Cricetulus griseus Zinc finger and BTB domain-containing protein 43 (I79_026034) [G3IPV2]

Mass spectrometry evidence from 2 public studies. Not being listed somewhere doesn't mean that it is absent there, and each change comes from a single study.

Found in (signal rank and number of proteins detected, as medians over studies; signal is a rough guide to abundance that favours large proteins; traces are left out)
  CHO-K1GS cells: no. 3200 of 4700 (1 study)
  CHO-K1 cells: no. 3700 of 5500 (1 study)

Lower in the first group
  stationary phase (168 h) vs exponential growth phase (96 h), in non-antibody-producing CHO-K1GS cells grown in shake-flask culture: quantified only in Exponential (n=4)